**Proteins co-purifying with GFP-tagged RPS3A from human HCT116 colon cancer cells**

RPS3A, also called eS1, is a protein of the small (40S) ribosomal subunit. A GFP-tagged copy can capture both mature subunits and their nucleolar precursors. RPS3A-GFP was pulled down with anti-GFP beads from HCT116 colon carcinoma cells and compared by SILAC with a pull-down from control cells.

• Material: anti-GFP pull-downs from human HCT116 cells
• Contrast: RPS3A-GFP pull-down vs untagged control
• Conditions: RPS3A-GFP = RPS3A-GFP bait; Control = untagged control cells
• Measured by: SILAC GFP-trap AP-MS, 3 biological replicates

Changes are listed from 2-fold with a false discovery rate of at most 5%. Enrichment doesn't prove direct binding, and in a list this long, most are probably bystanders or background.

Of 838 proteins compared, 137 were enriched.

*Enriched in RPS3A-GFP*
Small ribosomal subunit protein eS1 (RPS3A): 13x, q=0.02; Importin-4 (IPO4): 9.9x, q=0.03; Protein CMSS1 (CMSS1): 8.7x, q=0.03; Bystin (BYSL): 7.8x, q=0.03; Lupus La protein (SSB): 7.2x, q=0.02; U3 small nucleolar ribonucleoprotein protein IMP3 (IMP3): 7x, q=0.03; Ribosomal RNA-processing protein 7 homolog A (RRP7A): 6.2x, q=0.03; Transcriptional activator protein Pur-alpha (PURA): 6.1x, q=0.03; Coronin-2A (CORO2A): 6x, q=0.03.
Small ribosomal subunit protein eS12 (RPS12): 5.4x, q=0.03; Centromere protein V (CENPV): 5.3x, q=0.03; Small ribosomal subunit protein eS10 (RPS10): 5.1x, q=0.03; F-actin-uncapping protein LRRC16A (CARMIL1): 5.1x, q=0.03; U3 small nucleolar ribonucleoprotein protein MPP10 (MPHOSPH10): 4.8x, q=0.03; Y-box-binding protein 3 (YBX3): 4.7x, q=0.03; Cytokine-like nuclear factor N-PAC (GLYR1): 4.7x, q=0.03; EF-hand domain-containing protein D2 (EFHD2): 4.6x, q=0.03; Small ribosomal subunit protein uS11 (RPS14): 4.3x, q=0.03.
Coronin-1C (CORO1C): 4.3x, q=0.03; Unconventional myosin-Ie (MYO1E): 4.3x, q=0.03; Y-box-binding protein 1 (YBX1): 4.2x, q=0.03; Probable RNA-binding protein 19 (RBM19): 4.2x, q=0.03; Nucleolar protein 6 (NOL6): 4x, q=0.03; Large ribosomal subunit protein eL31 (RPL31): 3.9x, q=0.03; Neuroguidin (NGDN): 3.9x, q=0.03; rRNA-processing protein UTP23 homolog (UTP23): 3.8x, q=0.03; Ras GTPase-activating protein-binding protein 2 (G3BP2): 3.8x, q=0.03.
KRR1 small subunit processome component homolog (KRR1): 3.8x, q=0.03; Zinc finger RNA-binding protein (ZFR): 3.7x, q=0.03; Something about silencing protein 10 (UTP3): 3.7x, q=0.03; NHP2-like protein 1 (SNU13): 3.6x, q=0.03; Dimethyladenosine transferase (DIMT1): 3.6x, q=0.03; 3'-5' exoribonuclease HELZ2 (HELZ2): 3.6x, q=0.03; WD repeat-containing protein 3 (WDR3): 3.5x, q=0.03; H/ACA ribonucleoprotein complex subunit DKC1 (DKC1): 3.5x, q=0.03; Caprin-1 (CAPRIN1): 3.4x, q=0.03.
Protein RRP5 homolog (PDCD11): 3.4x, q=0.05; Ribosomal RNA processing protein 1 homolog B (RRP1B): 3.4x, q=0.03; Small ribosomal subunit protein uS4 (RPS9): 3.4x, q=0.03; Nucleolar protein 16 (NOP16): 3.4x, q=0.03; Large ribosomal subunit protein uL29 (RPL35): 3.4x, q=0.03; DNA-directed RNA polymerase, mitochondrial (POLRMT): 3.4x, q=0.03; Large ribosomal subunit protein eL19 (RPL19): 3.3x, q=0.04; H/ACA ribonucleoprotein complex subunit 2 (NHP2): 3.3x, q=0.04; Small ribosomal subunit protein uS15 (RPS13): 3.3x, q=0.03.
RNA-binding protein 12B (RBM12B): 3.3x, q=0.03; Laforin (EPM2A): 3.3x, q=0.03; Small ribosomal subunit protein eS28 (RPS28): 3.3x, q=0.03; Large ribosomal subunit protein eL37 (RPL37): 3.3x, q=0.03; ATP-binding cassette sub-family E member 1 (ABCE1): 3.3x, q=0.03; U3 small nucleolar ribonucleoprotein protein IMP4 (IMP4): 3.2x, q=0.04; Suppressor of SWI4 1 homolog (PPAN): 3.2x, q=0.03; ATP-dependent RNA helicase DDX55 (DDX55): 3.1x, q=0.04; Transducin beta-like protein 3 (TBL3): 3.1x, q=0.04.
Small ribosomal subunit protein uS19 (RPS15): 3x, q=0.03; ATP-dependent RNA helicase DDX24 (DDX24): 3x, q=0.03; La-related protein 7 (LARP7): 3x, q=0.03; Small ribosomal subunit protein eS6 (RPS6): 3x, q=0.03; Large ribosomal subunit protein uL22 (RPL17): 3x, q=0.03; RRP12-like protein (RRP12): 3x, q=0.03; Small ribosomal subunit protein mS35 (MRPS35): 2.9x, q=0.03; Small ribosomal subunit protein eS24 (RPS24): 2.9x, q=0.03; RRP15-like protein (RRP15): 2.9x, q=0.03.
Cell growth-regulating nucleolar protein (LYAR): 2.9x, q=0.03; Nucleolar RNA helicase 2 (DDX21): 2.9x, q=0.04; Small ribosomal subunit protein uS12 (RPS23): 2.9x, q=0.03; Small ribosomal subunit protein mS23 (MRPS23): 2.8x, q=0.03; Probable ATP-dependent RNA helicase DDX10 (DDX10): 2.8x, q=0.03; RNA-binding protein FXR2 (FXR2): 2.8x, q=0.04; Dimethyladenosine transferase 1, mitochondrial (TFB1M): 2.8x, q=0.03; Small ribosomal subunit protein uS5 (RPS2): 2.8x, q=0.04; Ribosomal L1 domain-containing protein 1 (RSL1D1): 2.8x, q=0.05.
Nucleolar protein 56 (NOP56): 2.8x, q=0.04; Small ribosomal subunit protein mS29 (DAP3): 2.8x, q=0.03; Polymerase delta-interacting protein 2 (POLDIP2): 2.8x, q=0.05; Small ribosomal subunit protein eS4, X isoform (RPS4X): 2.8x, q=0.04; SPATS2-like protein (SPATS2L): 2.7x, q=0.05; Nucleolar GTP-binding protein 2 (GNL2): 2.7x, q=0.04; Polyadenylate-binding protein 4 (PABPC4): 2.7x, q=0.04; Large ribosomal subunit protein uL14 (RPL23): 2.7x, q=0.03; 3'-5' exoribonuclease 1 (ERI1): 2.7x, q=0.04.
Small ribosomal subunit protein uS10 (RPS20): 2.7x, q=0.03; Small ribosomal subunit protein uS10m (MRPS10): 2.7x, q=0.03; Protein LTV1 homolog (LTV1): 2.7x, q=0.05; Ribosome production factor 2 homolog (RPF2): 2.6x, q=0.03; Small ribosomal subunit protein bS1m (MRPS28): 2.6x, q=0.03; Transcriptional repressor CTCF (CTCF): 2.6x, q=0.03; Probable ATP-dependent RNA helicase DDX52 (DDX52): 2.6x, q=0.03; Small ribosomal subunit protein uS2m (MRPS2): 2.6x, q=0.04; rRNA 2'-O-methyltransferase fibrillarin (FBL): 2.6x, q=0.03.
Protein AATF (AATF): 2.6x, q=0.03; Small ribosomal subunit protein uS17 (RPS11): 2.6x, q=0.03; MKI67 FHA domain-interacting nucleolar phosphoprotein (NIFK): 2.5x, q=0.03; Double-stranded RNA-binding protein Staufen homolog 1 (STAU1): 2.5x, q=0.03; Ribosome biogenesis protein BMS1 homolog (BMS1): 2.5x, q=0.04; U3 small nucleolar RNA-associated protein 18 homolog (UTP18): 2.5x, q=0.03; Probable ATP-dependent RNA helicase DDX47 (DDX47): 2.5x, q=0.03; Probable ATP-dependent RNA helicase DDX56 (DDX56): 2.5x, q=0.04; ATP-dependent RNA helicase DDX18 (DDX18): 2.5x, q=0.03.
Large ribosomal subunit protein uL16 (RPL10): 2.5x, q=0.04; Small ribosomal subunit protein uS8 (RPS15A): 2.5x, q=0.04; Large ribosomal subunit protein eL24 (RPL24): 2.5x, q=0.05; Large ribosomal subunit protein uL24 (RPL26): 2.5x, q=0.04; Small ribosomal subunit protein uS17m (MRPS17): 2.5x, q=0.04; Small ribosomal subunit protein eS26 (RPS26/RPS26P11): 2.5x, q=0.03; WD repeat-containing protein 36 (WDR36): 2.5x, q=0.04; Dolichyl-diphosphooligosaccharide--protein glycosyltransferase subunit STT3B (STT3B): 2.5x, q=0.03; Small ribosomal subunit protein mS26 (MRPS26): 2.4x, q=0.04.
Probable ATP-dependent RNA helicase DHX37 (DHX37): 2.4x, q=0.04; Small ribosomal subunit protein uS12m (MRPS12): 2.4x, q=0.03; ATP-dependent RNA helicase DHX30 (DHX30): 2.4x, q=0.03; Large ribosomal subunit protein uL18 (RPL5): 2.4x, q=0.04; RNA cytidine acetyltransferase (NAT10): 2.4x, q=0.03; 60S ribosome subunit biogenesis protein NIP7 homolog (NIP7): 2.4x, q=0.03; Large ribosomal subunit protein uL5 (RPL11): 2.4x, q=0.03; Small ribosomal subunit protein uS7m (MRPS7): 2.4x, q=0.04; Heterochromatin protein 1-binding protein 3 (HP1BP3): 2.4x, q=0.03.
RNA-binding protein FXR1 (FXR1): 2.4x, q=0.04; ATP-dependent RNA helicase DDX54 (DDX54): 2.4x, q=0.04; Proliferation marker protein Ki-67 (MKI67): 2.4x, q=0.04; Small ribosomal subunit protein mS22 (MRPS22): 2.3x, q=0.05; Ribosome biogenesis protein NOP53 (NOP53): 2.3x, q=0.03; Insulin-like growth factor 2 mRNA-binding protein 2 (IGF2BP2): 2.3x, q=0.03; FMR1-interacting protein NUFIP2 (NUFIP2): 2.3x, q=0.04; Large ribosomal subunit protein uL29m (MRPL47): 2.2x, q=0.05; NF-kappa-B-repressing factor (NKRF): 2.2x, q=0.04.
Regulator of nonsense transcripts 1 (UPF1): 2.2x, q=0.03; ATP-dependent DNA helicase DDX31 (DDX31): 2.2x, q=0.04; Guanine nucleotide-binding protein-like 3 (GNL3): 2.1x, q=0.04; Ubiquitin-ribosomal protein eS31 fusion protein (RPS27A): 2.1x, q=0.03; Small ribosomal subunit protein mS31 (MRPS31): 2.1x, q=0.04; Active regulator of SIRT1 (RPS19BP1): 2.1x, q=0.05; Histone H1.10 (H1-10): 2.1x, q=0.05; Small ribosomal subunit protein eS19 (RPS19): 2.1x, q=0.04; E3 ubiquitin-protein ligase TRIP12 (TRIP12): 2x, q=0.04.
Polyadenylate-binding protein 1 (PABPC1): 2x, q=0.04; Large ribosomal subunit protein uL23 (RPL23A): 2x, q=0.05.

Besides the bait and other small-subunit proteins, the list includes importin-4, which imports ribosomal proteins into the nucleus. It also includes small-subunit processome factors such as BYSL, IMP3, MPHOSPH10, RRP7A, NOL6, UTP23 and NGDN. Some cytoskeletal proteins, including coronins and MYO1E, are also enriched and may be nonspecific binders.